# Klkb1 (Plasma kallikrein), Mus musculus

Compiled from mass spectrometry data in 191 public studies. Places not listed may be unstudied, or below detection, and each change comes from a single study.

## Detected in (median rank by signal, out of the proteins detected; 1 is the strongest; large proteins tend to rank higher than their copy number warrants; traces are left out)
  synovial fluid; #59 of 2000 (1 study)
  afferent mesenteric lymph; #45 of 330 (1 study)
  ascites; #100 of 1500 (2 studies, 98 to 110)
  efferent mesenteric lymph; #53 of 350 (1 study)
  blood serum; #58 of 350 (7 studies, 25 to 89)
  blood plasma; #66 of 440 (19 studies, middle half 58 to 74)
  bronchoalveolar lavage fluid; #110 of 1100 (3 studies, 110 to 350)
  blood plasma (Mus musculus with Candida albicans); #130 of 450 (1 study)
  peritoneal fluid; #81 of 160 (1 study)
  urine; #340 of 2000 (1 study)
  cerebrospinal fluid; #290 of 1100 (7 studies, 210 to 470)
  cardiomyocytes; #1000 of 5500 (1 study)
  feces (microbial community with Mus musculus); #390 of 750 (1 study)
  bloodstream-form parasites (Trypanosoma brucei brucei with Mus musculus); #1000 of 5300 (1 study)
  heart left ventricle; #1100 of 5000 (3 studies, 1000 to 1800)
  subcutaneous white adipose tissue; #1300 of 6100 (3 studies, 1000 to 2000)
  tenocytes; #1600 of 6200 (1 study)
  aorta; #1300 of 4200 (2 studies, 850 to 1800)
  visceral adipose tissue; #2000 of 8700 (1 study)
  diaphragm; #1700 of 6100 (1 study)
  epididymal white adipose tissue; #1500 of 4800 (5 studies, 560 to 3000)
  adipose tissue; #2000 of 6500 (1 study)
  sciatic nerve; #2100 of 6700 (4 studies, 1500 to 2400)
  saliva; #1300 of 2700 (1 study)
  cecal contents (microbial community with Mus musculus); #1100 of 1800 (1 study)
  lung tumor; #1800 of 4400 (1 study)
  mammary xenograft tumor (Homo sapiens with Mus musculus); #2500 of 8100 (1 study)
  subcutaneous adipose tissue; #2200 of 6200 (2 studies, 2100 to 2300)
  neuroblastoma tumor; #2700 of 8200 (2 studies, 2500 to 2800)
  tendon; #1800 of 3600 (1 study)
  heart; #2000 of 3900 (19 studies, middle half 1700 to 2400)
  gonadal adipose tissue; #2600 of 6400 (1 study)
  paw skin; #2800 of 6900 (2 studies, 1200 to 4400)
  brown adipose tissue; #2300 of 4700 (5 studies, 1800 to 3100)
  lung; #2600 of 6000 (12 studies, middle half 1800 to 2900)
  muscle; #2000 of 3500 (1 study)
  liver; #2500 of 5500 (57 studies, middle half 1900 to 3000)
  heart infarct border zone; #1900 of 2900 (1 study)
  kidney; #2700 of 5800 (10 studies, middle half 2000 to 3000)
  soleus muscle; #2400 of 4700 (2 studies, 1900 to 3000)
  left ventricle; #2600 of 5000 (2 studies, 2500 to 2700)
  calvaria; #2500 of 4600 (1 study)
  small intestine; #3100 of 6900 (1 study)
  primary myoblasts; #2900 of 6000 (1 study)
  thoracic aorta; #3300 of 7900 (1 study)
  ovary; #3300 of 6900 (2 studies, 1800 to 4700)
  intestine; #2800 of 4500 (1 study)
  skeletal muscle; #2600 of 3800 (3 studies, 2000 to 4900)
  cortico-hippocampal neurons; #2600 of 3800 (1 study)
  bone marrow; #3700 of 7600 (2 studies, 3300 to 4100)
  pancreas; #3800 of 7900 (1 study)
  colon; #3800 of 7500 (1 study)
  spinal cord; #3800 of 6900 (1 study)
  jejunum; #4100 of 7600 (2 studies, 3200 to 5000)
  kidney glomerulus; #4400 of 8800 (1 study)
  stomach; #4100 of 7700 (1 study)
  NIH-3T3 cells; #3800 of 5700 (1 study)
  hepatocytes; #4600 of 7700 (2 studies)
  spleen; #4900 of 8200 (4 studies, 3700 to 5600)
  dorsal root ganglion; #5200 of 8800 (2 studies, 4900 to 5600)
  cerebral cortex; #4600 of 6800 (1 study)
  testis; #5200 of 8600 (3 studies, 2600 to 5300)

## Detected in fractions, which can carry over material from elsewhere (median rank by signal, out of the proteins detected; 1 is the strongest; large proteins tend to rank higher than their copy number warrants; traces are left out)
  blood serum, glycoprotein enrichment; #41 of 600 (1 study)
  blood serum, depleted of abundant proteins; #58 of 740 (5 studies, 52 to 120)
  blood plasma, extracellular vesicles; #180 of 1500 (3 studies, 47 to 350)
  blood plasma, extracellular vesicles (Mus musculus with Homo sapiens with Plasmodium vivax); #75 of 250 (1 study)
  blood serum, HDL; #150 of 610 (1 study)
  heart left ventricle, soluble fraction; #570 of 3800 (1 study)
  liver, post-nuclear supernatant; #790 of 3800 (1 study)

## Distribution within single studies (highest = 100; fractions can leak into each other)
  liver 100, kidney 67, brain 31
  liver 100, kidney 69, brain 37
  subcutaneous white adipose tissue 100, gonadal adipose tissue 54, lung 53, liver 53, down to brain 10
  sciatic nerve 100, paw skin 26, dorsal root ganglion 25

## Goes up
  high-fat diet vs normal chow diet [aorta arch of adult male Ldlr-/- mice]: 1.8x (n=5)
  NPLC0393 vs no NPLC0393, both with CCl4 [liver of male C57BL/6 mice]: 1.4x (n=3)
  bleomycin (21 days) vs PBS, in wild type [lung of adult C57BL/6J mice]: 1.7x (n=3)
  cerulein-induced acute pancreatitis vs sham [pancreas of mice]: 2.4x (n=6)
  corneal abrasion (18 h) vs basal, in Pax6+/- mutant mice [tears of adult female mice]: quantified only in Female mutant abraded (n=5)
  human aromatase overexpression (AROM+) vs wild type [testis of 11-month-old male mice]: 4x (n=3)
  high-fat diet vs control diet [visceral white adipose tissue of adult male C57BL/6 mice]: 2.3x (n=6)

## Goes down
  5 days after Trypanosoma brucei brucei infection vs before infection, in control Black mice [blood plasma of C57BL/6 (Black) mice]: 4.3x (n=4)
  5 days after Trypanosoma brucei brucei infection vs before infection, in haptoglobin-knockout mice [blood plasma of haptoglobin-knockout mice]: 3.1x (n=4)
  12 days after Trypanosoma brucei brucei infection vs before infection, in control Black mice [blood plasma of C57BL/6 (Black) mice]: 2.6x (n=3)
  12 days after Trypanosoma brucei brucei infection vs before infection, in haptoglobin-knockout mice [blood plasma of haptoglobin-knockout mice]: 2.1x (n=3)
  malaria-associated ARDS at 7 days post-infection vs uninfected control [serum of adult male DBA/2 mice]: 3.1x (n=4)
  malaria-associated ARDS at 9 days post-infection vs uninfected control [serum of adult male DBA/2 mice]: 2.8x (n=4)
  malaria-associated ARDS at 7 days post-infection vs uninfected control [DTT/ACN-treated serum of adult male DBA/2 mice]: 6.4x (n=4)
  malaria-associated ARDS at 9 days post-infection vs uninfected control [DTT/ACN-treated serum of adult male DBA/2 mice]: 4.7x (n=4); this study has 2 more such comparisons
  cardiac-specific Cox10 knockout vs wild type [heart of young mice]: 1.7x (n=5)
  Lrrc58 siRNA B vs scramble siRNA [primary hepatocytes isolated from mouse liver, cultured]: 1.6x (n=5)
  4 weeks vs 1 week of age [kidney of C57BL/6J mice]: 1.7x (n=10)
  CCl4 vs olive oil control [liver of male C57BL/6 mice]: 1.7x (n=3)
  HPRT1 DsiRNA lipid nanoparticles vs no lipid nanoparticles, LDLR knockout [liver of mice]: 4.4x (n=3)
  hepatocyte Tsc1 knockout with RagA GTP vs wild type [livers of adult female mice after 24 h fasting]: 1.7x (n=4)
  liver-specific Lonp1 knockout vs wild type [liver of mice]: 4.9x (n=3)
  hepatocyte-specific Atg7 knockout vs control [cytoplasmic fraction of livers from 3-month-old C57BL/6 mice]: 1.6x
  C26 tumour-bearing cachexia vs PBS control, both vehicle-treated [liver of adult male CD2F1 mice]: 2x (n=4)
  Adh5 knockout vs wild type, both bleomycin-treated [lung of adult C57BL/6J mice]: 1.6x (n=3)
  CAG-TFAM overexpression vs control [skeletal muscle of C57BL/6N mice]: 3.1x (n=4)
  cold (5 °C) vs thermoneutral (30 °C), 3 weeks [subcutaneous white adipose tissue of male C57BL/6J mice]: 1.6x (n=5)
  5% protein vs 20% protein diet, both high-carbohydrate, wild type [white adipose tissue of mice]: 2x (n=4)

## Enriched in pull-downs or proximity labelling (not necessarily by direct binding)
  ER-targeted TurboID vs control AAV [streptavidin pull-downs of blood plasma from mice with hepatocyte-targeted AAV-TBG TurboID]: 5x (n=3)
  RACK2 pull-down vs beads without RACK2, both with 10 uM KIKIC peptide [pull-downs with avidin beads from mouse liver lysate]: 2.2x (n=2)

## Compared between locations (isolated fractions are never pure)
  kidney vs brain [Mus musculus]: 2.1x higher (n=2)
  kidney vs brain [Mus musculus]: 1.9x higher (n=2)
  liver vs brain [Mus musculus]: 3.2x higher (n=2)
  liver vs brain [Mus musculus]: 2.7x higher (n=2)
  tendon vs central muscle [soleus muscle of mice, dissected into parts]: 2.4x higher (n=4)
  tendon vs muscle-tendon junction [soleus muscle of mice, dissected into parts]: 4.7x higher (n=4)